# Ercc3 – General transcription and DNA repair factor IIH helicase/translocase subunit XPB, Mus musculus

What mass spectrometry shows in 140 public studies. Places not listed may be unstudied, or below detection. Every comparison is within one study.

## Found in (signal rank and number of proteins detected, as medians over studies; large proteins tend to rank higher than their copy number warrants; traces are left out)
* round spermatids — rank 1300 of 6100 (2 studies, 950 to 1600)
* pre-B cells — rank 1000 of 3100 (1 study)
* E0771 cells — rank 1400 of 6000 (1 study)
* spermatogonia — rank 1500 of 5900 (2 studies, 960 to 2000)
* naive CD4+ T cells — rank 1600 of 4500 (1 study)
* N9 microglia — rank 2000 of 6300 (1 study)
* ML-1 cells — rank 2100 of 7000 (1 study)
* B cells — rank 2300 of 6800 (2 studies, 1400 to 3100)
* spermatocytes — rank 2400 of 7000 (1 study)
* LLC cells — rank 2200 of 5500 (1 study)
* γδT17 cells — rank 2400 of 6100 (1 study)
* activated B cells — rank 2700 of 7800 (2 studies, 2600 to 2900)
* NSC-34 cells — rank 2500 of 6300 (1 study)
* embryo head — rank 2800 of 7400 (1 study)
* B16-F10 cells — rank 2800 of 7400 (1 study)
* CD4+ T cells — rank 2900 of 7200 (4 studies, 2200 to 4400)
* KP-1 cells — rank 2100 of 3600 (1 study)
* pluripotent stem cells — rank 2900 of 7000 (1 study)
* blood progenitor cells — rank 3300 of 8300 (1 study)
* testis — rank 3100 of 7200 (5 studies, 2300 to 6000)
* spleen B cells — rank 2800 of 5900 (2 studies)
* colon epithelium (Mus musculus with Citrobacter rodentium) — rank 3000 of 6300 (1 study)
* gastruloids — rank 2700 of 5000 (1 study)
* Ba/F3 cells — rank 2700 of 4900 (1 study)
* podocytes — rank 3300 of 7400 (1 study)
* embryonic stem cells — rank 2900 of 5600 (15 studies, middle half 2500 to 3200)
* Th2 cells — rank 3300 of 7200 (2 studies, 1900 to 4600)
* colon epithelial cells — rank 3200 of 6800 (3 studies, 3000 to 4800)
* retina — rank 3100 of 6500 (2 studies, 2000 to 4300)
* NIH-3T3 cells — rank 3100 of 6200 (2 studies, 1800 to 4300)
* Neuro-2a cells — rank 3300 of 7200 (2 studies, 2700 to 3900)
* MutuDC cells — rank 3100 of 6400 (1 study)
* KPK cells — rank 2400 of 3700 (1 study)
* naive CD8+ T cells — rank 2700 of 4300 (1 study)
* B16 cells — rank 3100 of 5600 (1 study)
* BV-2 cells — rank 3500 of 7100 (2 studies, 3100 to 3900)
* glomeruli — rank 4200 of 9700 (1 study)
* fibroblasts — rank 3800 of 7900 (1 study)
* subcutaneous adipose tissue — rank 4000 of 8700 (1 study)
* MH22a cells — rank 3400 of 6300 (1 study)
* T cells — rank 3600 of 6800 (2 studies, 2800 to 4400)
* cortical neurons (Mus musculus with West Nile virus) — rank 3000 of 4800 (1 study)
* blastocyst — rank 3200 of 5200 (2 studies, 2600 to 3800)
* bone marrow-derived macrophages — rank 3900 of 7800 (1 study)
* visceral adipose tissue — rank 4200 of 8700 (1 study)
* embryo — rank 3400 of 5700 (1 study)
* CD8+ T cells — rank 3700 of 6800 (9 studies, middle half 3500 to 3800)
* cancer-associated fibroblasts — rank 3400 of 5500 (1 study)
* cytotoxic T cells — rank 3700 of 6700 (4 studies, 3500 to 3800)
* lymph node T cells — rank 3800 of 7000 (1 study)
* activated splenocytes — rank 3200 of 5000 (1 study)
* immortalized bone marrow-derived macrophages — rank 3200 of 4800 (2 studies, 3000 to 3400)
* forebrain excitatory neurons — rank 3200 of 4700 (1 study)
* small intestine — rank 3900 of 6900 (1 study)
* microglia — rank 4000 of 7200 (2 studies, 3700 to 4300)
* spinal cord macrophages — rank 4300 of 8400 (1 study)
* muscle stem cells — rank 3900 of 6900 (1 study)
* IMG microglial cells — rank 4200 of 7700 (2 studies, 4000 to 4400)
* brown adipose tissue — rank 4300 of 7900 (1 study)
* thymus — rank 4300 of 7900 (2 studies, 3700 to 5000)
* cortical astrocytes — rank 3900 of 6500 (1 study)
* hepatoma cells — rank 4600 of 8600 (1 study)
* head — rank 3700 of 5800 (1 study)
* mini-oocytes — rank 3900 of 6000 (1 study)
* BMA3.1A7 cells — rank 3700 of 5500 (1 study)
* Hepa 1-6 cells — rank 4500 of 7800 (1 study)
* CGR8 cells — rank 4000 of 6000 (1 study)
* embryonic fibroblasts — rank 4300 of 6900 (11 studies, middle half 3500 to 4700)
* hepatocytes — rank 4700 of 7700 (2 studies)
* cortical neurons — rank 4900 of 8600 (1 study)
* primary neurons — rank 5200 of 9200 (1 study)
* anterior presomitic mesoderm — rank 4700 of 7500 (1 study)
* kidney — rank 5300 of 8700 (2 studies, 4300 to 6300)
* spleen — rank 5300 of 8600 (2 studies, 5200 to 5400)
* somites — rank 5000 of 7500 (1 study)
* posterior presomitic mesoderm — rank 5000 of 7400 (1 study)
* intestinal epithelial cells — rank 4900 of 7300 (1 study)
* MIN6 cells — rank 5300 of 8300 (1 study)
* liver — rank 5500 of 8600 (5 studies, 1900 to 6000)
* spinal cord stem cell cultures — rank 5300 of 7700 (1 study)
* kidney glomerulus — rank 5900 of 8800 (1 study)
* brain — rank 6400 of 10000 (2 studies, 6000 to 6800)
* dorsal root ganglion — rank 6000 of 8800 (2 studies, 5300 to 6700)

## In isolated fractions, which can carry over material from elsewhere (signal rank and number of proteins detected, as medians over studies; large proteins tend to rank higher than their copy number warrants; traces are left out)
* pachytene/diplotene/diakinesis spermatocytes, chromatin — rank 520 of 2000 (1 study)
* pluripotent stem cells, chromatin — rank 930 of 5600 (1 study)
* embryonic stem cells, nuclear extract — rank 960 of 3800 (1 study)
* embryonic stem cells, chromatin — rank 1400 of 6100 (2 studies, 990 to 1700)
* embryonic stem cells, nucleus — rank 1900 of 6700 (1 study)
* bone marrow, membranes — rank 2200 of 8900 (1 study)

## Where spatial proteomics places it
* nucleus, non-chromatin — E14TG2a cells

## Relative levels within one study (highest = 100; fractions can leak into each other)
* BV-2 cells 100, microglia 63, cultured microglia 16
* fractions of neural stem cells: nucleus 100, whole 37, cytosol 32

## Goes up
* anti-IgM + anti-CD40 (40 h) vs naive, in B cells purified from lymph nodes of adult C57BL/6 mice: 1.6-fold (n=3)
* DSS colitis day 80 vs healthy, in decellularized extracellular matrix of colon from mice: quantified only in DSS day 80 (n=5)
* Ndufs4 knockout vs non-targeting control, in allograft tumors of mouse melanoma cells grown in C57BL/6 mice: 1.3-fold (n=4)

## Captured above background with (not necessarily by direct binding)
* Klf2 pull-down vs control pull-down, in nuclear extracts of mouse embryonic stem cells incubated with beads: 5.1-fold (n=2, technical repeats)
* FLAG-Eif4a2 isoform 1 pull-down vs empty FLAG vector, in anti-FLAG pull-downs from Eif4a2-knockout mouse embryonic stem cells: quantified only in Eif4a2 iso1 (n=3)
* 5' triphosphate ssRNA vs 5' hydroxyl ssRNA, in nucleic acid affinity pull-downs from lysates of mouse RAW 264.7 macrophages: quantified only in ssRNA-PPP (n=4)

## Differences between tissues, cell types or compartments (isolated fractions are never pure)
* nucleus vs whole cell input, in mouse neural stem cells: 2.8-fold higher (n=4)
* nucleus vs cytosol, in mouse neural stem cells: 3.1-fold higher (n=4)

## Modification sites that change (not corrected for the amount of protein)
* S234 phosphorylation (P49135): JAK2 V617F vs wild-type JAK2, both untreated, in mouse Ba/F3 pro-B cells expressing JAK2: 3.1-fold higher (n=4)
* S234 phosphorylation (P49135): EPO vs untreated, wild-type JAK2, in mouse Ba/F3 pro-B cells expressing JAK2: 2.4-fold higher (n=4)
* S34 phosphorylation (P49135): cisplatin (5 µM, 4 h) vs untreated, in mouse embryonic stem cells grown in SILAC medium: 1.9-fold higher (n=6)
* S34 phosphorylation (P49135): etoposide (0.5 µM, 4 h) vs untreated, in mouse embryonic stem cells grown in SILAC medium: 7.5-fold higher (n=2)